# Rpl29 Large ribosomal subunit protein eL29 in Mus musculus (entries 1 to 231 of 462)

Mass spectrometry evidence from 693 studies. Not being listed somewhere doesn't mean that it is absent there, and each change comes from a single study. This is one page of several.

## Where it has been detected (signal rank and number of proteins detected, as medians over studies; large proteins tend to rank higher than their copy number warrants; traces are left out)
BMA3.1A7 cells: rank 39 of 5500 (1 study)
Paneth cells (Mus musculus with Salmonella enterica): rank 42 of 4600 (1 study)
Paneth cells: rank 54 of 4600 (1 study)
primary neurons: rank 92 of 9200 (1 study)
RIL-175 cells: rank 45 of 1900 (1 study)
hematopoietic progenitor cells: rank 130 of 6600 (1 study)
posterior presomitic mesoderm: rank 150 of 7400 (1 study)
lung tumor-derived cells: rank 82 of 1800 (1 study)
E0771 cells: rank 150 of 6000 (1 study)
Pfa1 embryonic fibroblasts: rank 87 of 1900 (1 study)
tenocytes: rank 160 of 6200 (1 study)
CGR8 cells: rank 170 of 6000 (1 study)
reticulocytes: rank 97 of 2000 (1 study)
IMG microglial cells: rank 190 of 7700 (2 studies, 130 to 260)
J774A.1 cells: rank 170 of 5900 (1 study)
somites: rank 200 of 7500 (1 study)
bone marrow monocytes: rank 150 of 4100 (1 study)
RAW264.7 cells (Mus musculus with Streptococcus suis): rank 130 of 2800 (1 study)
anterior presomitic mesoderm: rank 210 of 7500 (1 study)
pancreas: rank 180 of 4800 (4 studies, 79 to 1400)
BV-2 cells: rank 220 of 6100 (4 studies, 110 to 470)
CD8+ T cells: rank 240 of 6500 (15 studies, middle half 140 to 680)
leukemia stem cells: rank 240 of 6100 (2 studies, 170 to 310)
small cell lung cancer cells: rank 240 of 5700 (1 study)
blood progenitor cells: rank 300 of 8300 (1 study)
EpH4 cells: rank 140 of 1800 (1 study)
primary myoblasts: rank 240 of 5000 (2 studies, 150 to 340)
spinal cord stem cell cultures: rank 240 of 4900 (1 study)
Pfa1 cells: rank 230 of 4100 (1 study)
neuroblastoma tumor: rank 340 of 8200 (2 studies, 300 to 390)
dorsal root ganglion: rank 350 of 7900 (3 studies, 300 to 2100)
GT1-7 cells: rank 240 of 3700 (1 study)
C2C12 cells: rank 310 of 6100 (2 studies, 170 to 450)
colon crypt stem cells: rank 160 of 1600 (1 study)
cultured microglia: rank 340 of 7000 (1 study)
stomach: rank 360 of 8000 (2 studies, 350 to 370)
naive CD8+ T cells: rank 280 of 4700 (2 studies, 220 to 340)
lens: rank 250 of 3100 (2 studies, 220 to 280)
Neuro-2a cells: rank 330 of 5200 (4 studies, 230 to 520)
cancer-associated fibroblasts: rank 340 of 5500 (1 study)
kidney medullary cells: rank 300 of 4200 (1 study)
embryo head: rank 400 of 7400 (1 study)
lineage-negative bone marrow cells: rank 300 of 4000 (1 study)
osteoclasts: rank 280 of 3400 (1 study)
MEF cells: rank 350 of 5100 (1 study)
bone marrow-derived macrophages (Mus musculus with Mycobacterium avium): rank 230 of 2100 (1 study)
induced regulatory T cells: rank 310 of 3800 (1 study)
Hoxb8-FL cells: rank 260 of 2600 (1 study)
hippocampal neurons: rank 460 of 8000 (1 study)
embryonic fibroblasts: rank 360 of 5000 (25 studies, middle half 200 to 1100)
pancreatic cancer cells: rank 430 of 7100 (1 study)
mast cells: rank 420 of 6600 (1 study)
MutuDC cells: rank 420 of 6400 (1 study)
mIMCD-3 cells: rank 370 of 5100 (2 studies, 350 to 380)
MC3T3 cells: rank 120 of 480 (1 study)
intestinal epithelial cells: rank 450 of 7300 (1 study)
intestine: rank 470 of 7600 (3 studies, 350 to 530)
colon secretory progenitor cells: rank 180 of 1100 (1 study)
colon absorptive progenitor cells: rank 220 of 1600 (1 study)
immortalized bone marrow-derived macrophages: rank 380 of 4800 (4 studies, 47 to 1900)
skin: rank 300 of 2700 (3 studies, 290 to 1000)
pancreatic islets: rank 440 of 5900 (5 studies, 250 to 2700)
AML12 cells: rank 370 of 4100 (3 studies, 290 to 520)
colon enterocytes: rank 240 of 1500 (1 study)
cytotoxic T cells: rank 500 of 6600 (5 studies, 320 to 2000)
CT26 cells: rank 290 of 2100 (1 study)
gastric epithelial cells: rank 420 of 4400 (1 study)
pancreatic epithelial cells: rank 460 of 5400 (1 study)
NIH-3T3 cells: rank 440 of 4900 (7 studies, 290 to 2300)
embryo: rank 480 of 5400 (2 studies, 440 to 520)
colonic mucus: rank 250 of 1500 (1 study)
bone marrow: rank 330 of 2500 (3 studies, 240 to 470)
CD4+ T cells: rank 520 of 6100 (9 studies, middle half 320 to 930)
marginal zone B cells: rank 470 of 4900 (1 study)
LM3 cells: rank 510 of 5800 (1 study)
splenic marginal zone B cells: rank 470 of 4900 (1 study)
RAW264.7 cells: rank 500 of 5100 (4 studies, 210 to 570)
calvarial osteoblasts: rank 490 of 4800 (1 study)
peritoneal macrophages: rank 590 of 6800 (1 study)
jejunum: rank 590 of 6700 (2 studies, 280 to 900)
bEnd.3 cells: rank 540 of 5300 (2 studies, 410 to 670)
inhibitory forebrain neurons: rank 460 of 3800 (1 study)
MPC3 cells: rank 380 of 2500 (1 study)
ileum: rank 460 of 3600 (2 studies, 430 to 500)
fetal liver HSPCs: rank 480 of 3800 (1 study)
kidney tubules: rank 610 of 6100 (2 studies, 570 to 660)
spinal cord macrophages: rank 730 of 8400 (1 study)
bone marrow-derived dendritic cells: rank 430 of 2900 (2 studies, 310 to 550)
bone marrow-derived dendritic cells (Mus musculus with Murine coronavirus): rank 410 of 2600 (1 study)
cultured hippocampal neurons: rank 540 of 4400 (1 study)
cardiomyocytes: rank 620 of 5800 (2 studies, 270 to 960)
hippocampal CA pyramidal cell layer: rank 500 of 3800 (1 study)
spleen: rank 720 of 7800 (8 studies, middle half 460 to 1100)
B cells: rank 570 of 4700 (2 studies, 520 to 610)
thymus: rank 740 of 7800 (3 studies, 600 to 1300)
cecum: rank 540 of 4200 (1 study)
small intestine: rank 700 of 6900 (1 study)
circle of Willis: rank 530 of 4000 (1 study)
MII oocytes: rank 620 of 5200 (2 studies, 410 to 830)
embryonic stem cells: rank 610 of 5000 (25 studies, middle half 240 to 1000)
lymph node T cells: rank 720 of 7000 (1 study)
natural killer cells: rank 590 of 4600 (1 study)
colon tuft cells: rank 250 of 830 (1 study)
B16-F10 cells: rank 750 of 7400 (1 study)
Hoxb8 progenitor cells: rank 620 of 4800 (1 study)
head: rank 680 of 5800 (1 study)
spermatocytes: rank 760 of 7000 (1 study)
Hepa 1-6 cells: rank 800 of 7800 (1 study)
paw skin: rank 770 of 6900 (2 studies, 450 to 1100)
Y1 cells: rank 540 of 3400 (1 study)
prostate: rank 520 of 3100 (2 studies, 410 to 630)
colon (Mus musculus with Citrobacter rodentium): rank 650 of 4700 (1 study)
muscle: rank 560 of 3500 (3 studies, 530 to 800)
blastocyst: rank 630 of 4200 (5 studies, 120 to 1000)
T-cell blasts: rank 630 of 4100 (1 study)
distal colon: rank 760 of 6000 (1 study)
aorta: rank 660 of 4400 (3 studies, 610 to 1900)
right ventricle: rank 700 of 4900 (3 studies, 650 to 770)
proximal colon: rank 770 of 5900 (1 study)
CLU177 cells: rank 650 of 4100 (1 study)
cortical neurons: rank 750 of 5500 (7 studies, 390 to 1600)
neural stem cells: rank 640 of 4000 (3 studies, 140 to 1100)
blood basophils: rank 620 of 3700 (1 study)
pre-B cells: rank 570 of 3100 (1 study)
preosteoclasts: rank 770 of 5600 (1 study)
immortalized macrophages: rank 610 of 3400 (2 studies, 76 to 1100)
morula: rank 610 of 3500 (2 studies, 200 to 1000)
brown adipose tissue: rank 710 of 4700 (8 studies, middle half 630 to 1200)
cecal submucosal edema: rank 480 of 2100 (1 study)
mammary tumor cells: rank 560 of 2800 (2 studies, 380 to 740)
colon: rank 630 of 3400 (11 studies, middle half 570 to 850)
blood myeloid cells: rank 850 of 6000 (1 study)
small intestine epithelium: rank 720 of 4200 (2 studies, 600 to 840)
right atrium: rank 820 of 5500 (2 studies, 640 to 1000)
submandibular gland: rank 700 of 3900 (1 study)
embryonic cerebral cortex: rank 880 of 6200 (2 studies, 310 to 1400)
cornea: rank 330 of 880 (1 study)
hematopoietic stem cells: rank 440 of 1500 (3 studies, 230 to 910)
ileum (Mus musculus with Schistosoma mansoni): rank 370 of 1100 (1 study)
gastruloids: rank 800 of 5000 (1 study)
late 1-cell embryo: rank 830 of 5200 (2 studies, 310 to 1300)
thoracic aorta: rank 1000 of 7900 (1 study)
extensor digitorum longus muscle: rank 670 of 3400 (2 studies, 660 to 690)
soleus muscle: rank 810 of 4800 (5 studies, 690 to 2000)
colon epithelium (Mus musculus with Citrobacter rodentium): rank 930 of 6300 (1 study)
T cells: rank 850 of 5100 (4 studies, 180 to 1200)
glomerulus: rank 770 of 4100 (4 studies, 100 to 1600)
AML cells: rank 910 of 5600 (1 study)
fibroblasts: rank 980 of 6400 (2 studies, 900 to 1100)
late 2-cell embryo: rank 900 of 5200 (2 studies, 440 to 1400)
cardiac endothelial cells: rank 580 of 2100 (1 study)
muscle stem cells: rank 960 of 5900 (2 studies, 250 to 1700)
left atrium: rank 910 of 5300 (2 studies, 550 to 1300)
oocytes: rank 760 of 3600 (4 studies, 300 to 1300)
colon epithelial cells: rank 870 of 4700 (5 studies, 490 to 1700)
neural progenitor cells: rank 620 of 2400 (3 studies, 220 to 680)
hepatocytes: rank 930 of 5300 (4 studies, 450 to 1400)
cornea (Mus musculus with Homo sapiens): rank 370 of 830 (1 study)
KP-1 cells: rank 780 of 3600 (1 study)
cardiac outflow tract: rank 1000 of 6200 (1 study)
spinal cord neural stem cells: rank 950 of 5400 (1 study)
intestinal organoids: rank 880 of 4600 (3 studies, 420 to 1600)
bone marrow pro/pre-B cells: rank 840 of 4200 (1 study)
liver: rank 910 of 4800 (82 studies, middle half 590 to 1500)
sublingual gland: rank 820 of 3900 (1 study)
γδT17 cells: rank 1000 of 6100 (1 study)
reprogrammed hepatocytes: rank 820 of 3800 (1 study)
lung tumor: rank 940 of 5000 (2 studies, 920 to 970)
forebrain excitatory neurons: rank 910 of 4700 (1 study)
brainstem: rank 950 of 5000 (2 studies, 700 to 1200)
retinal progenitor cells: rank 930 of 4700 (1 study)
Purkinje cells: rank 700 of 2600 (1 study)
hepatoma cells: rank 1300 of 8600 (1 study)
brain endothelial cells: rank 890 of 4300 (5 studies, 520 to 2100)
bone marrow inflammatory monocytes: rank 1100 of 6700 (1 study)
macrophages: rank 1000 of 5500 (2 studies, 280 to 1800)
spermatogonia: rank 1100 of 5900 (2 studies, 400 to 1800)
olfactory bulb: rank 1000 of 5200 (2 studies, 210 to 1800)
alveolar macrophages: rank 890 of 4000 (1 study)
pulmonary artery smooth muscle cells: rank 670 of 2200 (1 study)
gastrocnemius muscle: rank 870 of 3800 (4 studies, 650 to 1800)
kidney: rank 1000 of 5100 (18 studies, middle half 820 to 1400)
cerebellum: rank 1100 of 5700 (8 studies, middle half 810 to 1800)
motor cortex: rank 680 of 2100 (1 study)
gonadal white adipocytes: rank 1300 of 7600 (1 study)
Th17 cells: rank 1000 of 4600 (2 studies, 590 to 1500)
dentate gyrus granule cell layer: rank 930 of 3700 (1 study)
quadriceps muscle: rank 860 of 3100 (3 studies, 460 to 940)
activated B cells: rank 1400 of 7800 (2 studies, 480 to 2200)
B16 cells: rank 1200 of 5600 (1 study)
retina: rank 1000 of 4500 (10 studies, middle half 610 to 1400)
liver-recruited macrophages: rank 1100 of 4600 (1 study)
LLC cells: rank 1200 of 5500 (1 study)
forepaw: rank 920 of 3500 (1 study)
heart: rank 1000 of 4000 (26 studies, middle half 840 to 1500)
cortical GFP-negative cells: rank 1000 of 3900 (2 studies, 670 to 1400)
muscle-tendon junction: rank 950 of 3400 (1 study)
intestinal crypts: rank 1000 of 3800 (2 studies, 48 to 2000)
cortical projection neurons: rank 630 of 1400 (1 study)
bone marrow-derived macrophages: rank 1200 of 5100 (11 studies, middle half 610 to 2200)
left ventricle: rank 1200 of 4800 (5 studies, 800 to 1600)
glomerular endothelial cells: rank 1100 of 4000 (1 study)
flexor digitorum brevis muscle: rank 690 of 1700 (1 study)
skeletal muscle: rank 990 of 3300 (13 studies, middle half 750 to 1300)
spleen B cells: rank 1300 of 5900 (2 studies, 860 to 1800)
Ba/F3 cells: rank 1200 of 4300 (2 studies, 690 to 1600)
microglia: rank 1400 of 6100 (8 studies, middle half 420 to 2000)
bone marrow neutrophils: rank 1100 of 4000 (3 studies, 810 to 1800)
lung: rank 1300 of 5700 (13 studies, middle half 780 to 1800)
saliva: rank 930 of 2700 (1 study)
Th2 cells: rank 1500 of 7200 (2 studies, 960 to 2100)
renal proximal tubule cells: rank 840 of 2000 (1 study)
synovial fluid cells: rank 1000 of 3100 (1 study)
visceral adipose tissue: rank 1500 of 6300 (2 studies, 1400 to 1600)
KPK cells: rank 1100 of 3700 (1 study)
pancreatic beta cells: rank 1000 of 2700 (2 studies, 320 to 1700)
back skin: rank 1200 of 3600 (1 study)
splenic red pulp macrophages: rank 1500 of 6400 (1 study)
heart left ventricle: rank 1300 of 4600 (4 studies, 360 to 2400)
round spermatids: rank 1500 of 6100 (2 studies, 1300 to 1800)
kidney glomerulus: rank 1800 of 8800 (1 study)
nucleus accumbens: rank 850 of 1900 (1 study)
mesangial cells: rank 1200 of 3500 (1 study)
tibialis anterior muscle: rank 1100 of 3000 (1 study)
lymph node fibroblastic reticular cells: rank 1000 of 2800 (1 study)
testis: rank 1600 of 5900 (7 studies, 820 to 2900)
spinal cord: rank 1200 of 3500 (3 studies, 310 to 1900)
splenic CD4+ T cells: rank 880 of 1700 (1 study)
MH22a cells: rank 1700 of 6300 (1 study)
kidney (Mus musculus with Mouse kidney parvovirus): rank 1000 of 2100 (1 study)
ovary: rank 1900 of 6900 (2 studies, 1500 to 2200)